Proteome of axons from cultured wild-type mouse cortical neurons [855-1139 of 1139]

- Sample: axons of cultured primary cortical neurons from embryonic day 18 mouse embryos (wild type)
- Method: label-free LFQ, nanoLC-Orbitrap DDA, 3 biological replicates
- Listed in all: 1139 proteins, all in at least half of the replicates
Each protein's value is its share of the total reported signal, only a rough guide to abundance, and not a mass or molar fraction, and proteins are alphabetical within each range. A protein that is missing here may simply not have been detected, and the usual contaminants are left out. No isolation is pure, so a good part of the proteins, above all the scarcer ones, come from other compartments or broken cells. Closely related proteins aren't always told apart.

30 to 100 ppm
gene	accession	known_location
Acadsb	Q9DBL1	mitochondrion
Acadvl	P50544	mitochondrion
Acsl6	Q91WC3	mitochondrion and peroxisome
Acyp1	P56376	
Adap1	E9PY16	
Adgrl3	Q80TS3	cell membrane and postsynaptic cell membrane
Ahsa1	Q8BK64	cytoplasm and cytosol
Aifm1	Q9Z0X1	mitochondrion and cytoplasm
Ak2	Q9WTP6	mitochondrion
Ak3	Q9WTP7	mitochondrion
Aplp2	Q60709	
Arhgap1	Q5FWK3	cytoplasm
Arl6ip1	Q9JKW0	endomembrane system and endoplasmic reticulum
Asrgl1	Q8C0M9	cytoplasm
Atcay	Q8BHE3	cell projection and axon
Atl1	Q8BH66	endoplasmic reticulum and Golgi
Atp2b3	Q0VF55	
Atp8a1	P70704	cytoplasmic vesicle and secretory vesicle
Bpnt1	Q9Z0S1	
Brk1	Q91VR8	cytoplasm and cytoskeleton
Brox	Q8K2Q7	nucleus
Bsn	O88737	cytoplasm and presynaptic active zone
Cab39	Q06138	cytoplasm
Cacybp	Q9CXW3	nucleus and cytoplasm
Cadm1	Q8R5M8	cell membrane and synaptic cell membrane
Camk2d	Q6PHZ2	cell membrane and sarcolemma
Carhsp1	Q9CR86	cytoplasm and p-body
Cdk5	P49615	nucleus and cytoplasm
Cep170	Q6A065	cytoplasm and cytoskeleton
Chchd2	Q9D1L0	nucleus and mitochondrion
Chchd6	Q91VN4	mitochondrion
Chp1	P61022	nucleus and cytoplasm
Clasp2	Q8BRT1	cytoplasm and cytoskeleton
Cops6	O88545	cytoplasm and nucleus
Cops8	Q8VBV7	cytoplasm and nucleus
Cspg5	Q71M36	cell membrane and synaptic cell membrane
Cyrib	Q921M7	membrane and mitochondrion
Dbt	P53395	mitochondrion
Dctn3	Q9Z0Y1	cytoplasm and cytoskeleton
Dhrs1	Q99L04	endoplasmic reticulum
Dpp3	Q99KK7	cytoplasm and cytosol
Eif2s3x/Eif2s3y	Q9Z0N1	cytoplasm and cytosol
Eif3b	Q8JZQ9	cytoplasm and stress granule
Eif4a3	Q91VC3	nucleus and cytoplasm
Eif4e	P63073	cytoplasm and p-body
Elavl1	P70372	cytoplasm and nucleus
Epn3	Q91W69	cytoplasm and cell cortex
Eprs1	Q8CGC7	cytoplasm and cytosol
Flna	Q8BTM8	cytoplasm and cell cortex
Fsd1	Q7TPM6	cytoplasm and cytoskeleton
Gad2	P48320	cytoplasm and cytosol
Galk1	Q9R0N0	
Gng7	Q61016	cell membrane
Gphn	Q8BUV3	postsynaptic cell membrane and cell membrane
Grhpr	Q91Z53	
Guk1	Q64520	photoreceptor inner segment and cytoplasm
Hadhb	Q99JY0	mitochondrion and endoplasmic reticulum
Hnrnpf	Q9Z2X1	nucleus and nucleoplasm
Hnrnph2	P70333	nucleus and nucleoplasm
Homer1	Q9Z2Y3	cytoplasm and postsynaptic density
Hras	Q61411	cell membrane and Golgi
Igsf21	Q7TNR6	postsynaptic cell membrane
Ilf2	Q9CXY6	nucleus and nucleolus
Islr2	Q5RKR3	cell membrane
Ivd	Q9JHI5	mitochondrion
Kgd4	Q9CQX8	mitochondrion
Kif5b	Q61768	cytoplasm and cytoskeleton
Klc2	O88448	cytoplasm and cytoskeleton
Lamp1	P11438	lysosome and endosome membrane
Lamp2	P17047	lysosome and endosome membrane
Lasp1	Q61792	cytoplasm and cell cortex
Lrpap1	P55302	rough endoplasmic reticulum lumen and endoplasmic reticulum
Lrrc59	Q922Q8	microsome membrane and endoplasmic reticulum
Mapk3	Q63844	cytoplasm and nucleus
Mapre3	Q6PER3	cytoplasm and cytoskeleton
Mat2a	Q3THS6	
Mff	Q6PCP5	mitochondrion and peroxisome
Mpc1	P63030	mitochondrion
Mpp2	Q9WV34	cell projection and dendrite
Mpp3	O88910	apical cell membrane and cell membrane
Mtcl3	Q6NZL0	membrane
Myef2	Q8C854	nucleus
Naxe	Q8K4Z3	mitochondrion and secreted
Nckap1	P28660	cell membrane and cell projection
Ncln	Q8VCM8	endoplasmic reticulum
Nenf	Q9CQ45	secreted and extracellular space
Nrxn2	E9Q7X7	presynaptic cell membrane
Nrxn3	Q6P9K9	presynaptic cell membrane
Nudt3	Q9JI46	cytoplasm and nucleus
Pak1	O88643	cytoplasm and cell junction
Pcca	Q91ZA3	mitochondrion
Pcdhga4	Q91XY4	cell membrane
Pcyox1l	Q8C7K6	secreted
Pfdn6	Q03958	
Pgp	Q8CHP8	
Pgrmc2	Q80UU9	membrane and nucleus
Pip4k2b	Q80XI4	endoplasmic reticulum and cell membrane
Plgrkt	Q9D3P8	cell membrane
Plppr3	Q7TPB0	membrane
Plxna1	P70206	cell membrane
Plxnb2	B2RXS4	cell membrane
Ppm1e	Q80TL0	nucleus and cytoplasm
Ppp1r7	Q3UM45	nucleus
Ppp1r9b	Q6R891	cytoplasm and cytoskeleton
Ppp2r5d	Q91V89	
Prkar1a	Q9DBC7	cell membrane
Psd3	Q2PFD7	cell membrane and cell projection
Psmd12	Q9D8W5	
Psmd4	O35226	
Pycr2	Q922Q4	cytoplasm and mitochondrion
Rab31	Q921E2	early endosome and Golgi
Rab3b	Q9CZT8	cell membrane and Golgi
Rars1	Q9D0I9	cytoplasm and cytosol
Rbmx	Q9WV02	nucleus
Rdh11	Q9QYF1	endoplasmic reticulum
Rgs7	O54829	cytoplasm and cytosol
Rph3a	P47708	cytoplasmic vesicle and secretory vesicle
Rpl14	Q9CR57	cytoplasm
Rpl3	P27659	nucleus and nucleolus
Rpl7	P14148	cytoplasm
Rpl7a	P12970	cytoplasm
Rpl8	P62918	cytoplasm
Rps2	P25444	cytoplasm and nucleus
Rps24	P62849	cytoplasm and nucleus
Rps5	P97461	cytoplasm and nucleus
Rps6	P62754	cytoplasm and nucleus
Rps8	P62242	cytoplasm and membrane
Rps9	Q6ZWN5	cytoplasm and nucleus
Scg2	Q03517	secreted
Scg3	P47867	cytoplasmic vesicle and secretory vesicle
Scp2	P32020	cytoplasm and peroxisome
Sdhd	Q9CXV1	mitochondrion
Septin9	Q80UG5	cytoplasm and cytoskeleton
Sez6l2	Q4V9Z5	cell membrane and endoplasmic reticulum
Slc12a5	Q91V14	cell membrane and cell projection
Slc17a7	Q3TXX4	cytoplasmic vesicle and secretory vesicle
Slc4a10	Q5DTL9	basolateral cell membrane and apical cell membrane
Slc7a5	Q9Z127	apical cell membrane and cell membrane
Slc8a2	Q8K596	cell membrane and basolateral cell membrane
Snap47	Q8R570	endomembrane system and cytoplasm
Snrpb/Snrpn	P27048	cytoplasm and cytosol
Snx3	O70492	early endosome and cytoplasmic vesicle
Spr	Q64105	cytoplasm
Sptbn2	Q68FG2	
Srgap2	Q91Z67	cell membrane and cell projection
Srsf1	Q6PDM2	cytoplasm and nucleus
Strap	Q9Z1Z2	cytoplasm and nucleus
Synj1	Q8CHC4	cytoplasm and perinuclear region
Tardbp	Q921F2	nucleus and cytoplasm
Tbcb	Q9D1E6	cytoplasm and cytoskeleton
Timm50	Q9D880	mitochondrion
Tmed2	Q9R0Q3	cytoplasmic vesicle membrane and cytoplasmic vesicle
Tmed9	Q99KF1	endoplasmic reticulum and Golgi
Tmem43	Q9DBS1	endoplasmic reticulum and nucleus
Tmx2	Q9D710	endoplasmic reticulum and mitochondrion
Tomm40	Q9QYA2	mitochondrion
Tomm6	Q9CQN3	mitochondrion
Top2b	Q64511	nucleus and nucleolus
Trap1	Q9CQN1	mitochondrion
Ttyh1	Q9D3A9	cell membrane
Twf1	Q91YR1	cytoplasm and cytoskeleton
Uggt1	Q6P5E4	endoplasmic reticulum

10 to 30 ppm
gene	accession	known_location
Aak1	Q3UHJ0	cell membrane and membrane
Acot1	O55137	cytoplasm and cytosol
Acsbg1	Q99PU5	cytoplasm and cytoplasmic vesicle
Actr10	Q9QZB7	cytoplasm and cytoskeleton
Agap3	Q8VHH5	cytoplasm
Apmap	Q9D7N9	membrane
Atp1b3	P97370	apical cell membrane and basolateral cell membrane
Atp5mj	P56379	mitochondrion
Atxn10	P28658	cytoplasm and perinuclear region
Bola1	Q9D8S9	mitochondrion
Bzw2	Q91VK1	cytoplasm
Camk1	Q91YS8	cytoplasm and nucleus
Capn2	O08529	cytoplasm and cell membrane
Cars1	Q9ER72	cytoplasm
Chgb	P16014	secreted
Chmp4b	Q9D8B3	cytoplasm and cytosol
Cisd2	Q9CQB5	endoplasmic reticulum and mitochondrion
Ckap5	A2AGT5	cytoplasm and cytoskeleton
Clu	Q06890	secreted and nucleus
Copb2	O55029	cytoplasm and cytosol
Cops2	P61202	cytoplasm and nucleus
Cops3	O88543	cytoplasm and nucleus
Coro1b	Q9WUM3	cytoplasm and cytoskeleton
Ctnnd1	E9Q986	
Dcakd	Q8BHC4	
Dlg4	Q62108	cell membrane and postsynaptic density
Dnajc6	Q80TZ3	cytoplasmic vesicle and clathrin-coated vesicle
Dynlt1	P51807	Golgi and cytoplasm
Eif4h	Q9WUK2	cytoplasm and perinuclear region
Elp1	Q7TT37	cytoplasm and nucleus
Epha4	Q03137	cell membrane and cell projection
Exog	Q8C163	mitochondrion
Ezr	P26040	apical cell membrane and cell projection
Fads1	Q920L1	endoplasmic reticulum and mitochondrion
Fads2	Q9Z0R9	endoplasmic reticulum
Farsb	Q9WUA2	cytoplasm
Fis1	Q9CQ92	mitochondrion and peroxisome
Fkbp3	Q62446	nucleus
Fus	P56959	nucleus
Gaa	P70699	lysosome
Gabarapl2	P60521	cytoplasmic vesicle and autophagosome
Gba1	P17439	lysosome
Glg1	Q61543	cell membrane and Golgi
Gna13	P27601	membrane and melanosome
Gns	Q8BFR4	lysosome
Gspt1/Gspt2	Q8R050	
Gstm5	P48774	cytoplasm
H1-5	P43276	nucleus and chromosome
Hadha	Q8BMS1	mitochondrion
Hibch	Q8QZS1	mitochondrion
Hmgcl	P38060	mitochondrion and peroxisome
Hp1bp3	Q3TEA8	nucleus and chromosome
Hpcal1	P62748	membrane
Hspa1a/Hspa1b	Q61696	cytoplasm and nucleus
Htra1	Q9R118	cell membrane and secreted
Ipo7	Q9EPL8	cytoplasm and nucleus
Itsn1	Q9Z0R4	endomembrane system and synapse
Kif1a	P33173	cytoplasm and cytoskeleton
Kif3a	P28741	cytoplasm and cytoskeleton
Lin7a	Q8JZS0	cell membrane and basolateral cell membrane
Lmnb1	P14733	nucleus
Mblac2	Q8BL86	endoplasmic reticulum and cell membrane
Mccc2	Q3ULD5	mitochondrion
Mecr	Q9DCS3	mitochondrion
Mtarc2	Q922Q1	mitochondrion and peroxisome
Mthfd1l	Q3V3R1	mitochondrion
Mtnd5	P03921	mitochondrion
Myh9	Q8VDD5	cytoplasm and cytoskeleton
Myo18a	Q9JMH9	Golgi and cytoplasm
Ncstn	P57716	membrane and cytoplasmic vesicle membrane
Nutf2	P61971	cytoplasm and cytosol
Pak3	Q61036	cytoplasm
Pccb	Q99MN9	mitochondrion
Pdap1	Q3UHX2	
Pgm2l1	Q8CAA7	cytoplasm and cytosol
Phpt1	Q9DAK9	cytoplasm
Picalm	Q7M6Y3	cell membrane and membrane
Plpbp	Q9Z2Y8	
Plppr4	Q7TME0	postsynaptic density membrane
Plxna2	P70207	cell membrane
Ppm1a	P49443	nucleus and cytoplasm
Ppp1r14b	Q62084	cytoplasm
Psph	Q99LS3	cytoplasm and cytosol
Pycr1	Q922W5	mitochondrion
Rab21	P35282	endoplasmic reticulum and Golgi
Rbbp4	Q60972	nucleus and chromosome
Rpl10/Rpl10l	Q6ZWV3	cytoplasm
Rpl11	Q9CXW4	nucleus and nucleolus
Rpl18a	P62717	cytoplasm
Rpl23	P62830	cytoplasm
Rpl24	Q8BP67	cytoplasm
Rpl26	P61255	cytoplasm
Rpl32	P62911	cytoplasm
Rpl35a	O55142	cytoplasm
Rps14	P62264	cytoplasm and nucleus
Rps17	P63276	cytoplasm and nucleus
Rps23	P62267	cytoplasm and cytosol
Sec61a1	P61620	endoplasmic reticulum
Sirt2	Q8VDQ8	nucleus and cytoplasm
Slc4a4	O88343	basolateral cell membrane and cell membrane
Slc6a11	P31650	cell membrane
Srsf2	Q62093	nucleus and nucleoplasm
Ssbp1	Q9CYR0	mitochondrion
Tbc1d24	Q3UUG6	cell membrane and cytoplasm
Timm8a1	Q9WVA2	mitochondrion
Tmem30a	Q8VEK0	membrane and cell membrane
Tnik	P83510	nucleus and cytoplasm
Tollip	Q9QZ06	cytoplasm and endosome
Trio	Q0KL02	cytoplasm and cell projection
Txndc12	Q9CQU0	endoplasmic reticulum
Txndc5	Q91W90	endoplasmic reticulum
Ube2o	Q6ZPJ3	cytoplasm and nucleus
Vars1	Q9Z1Q9	
Vps25	Q9CQ80	cytoplasm and endosome membrane
Vti1b	O88384	early endosome membrane and late endosome membrane
Wbp2	P97765	cytoplasm and nucleus
Wdr37	Q8CBE3	cytoplasm and nucleus
Wdr47	Q8CGF6	cytoplasm and cytoskeleton
Wdr77	Q99J09	nucleus and cytoplasm
Xpo1	Q6P5F9	cytoplasm and nucleus
Ybx1/Ybx2	P62960	cytoplasm and nucleus

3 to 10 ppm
gene	accession	known_location
Clstn1	Q9EPL2	postsynaptic cell membrane and endoplasmic reticulum
Cnp	P16330	membrane and melanosome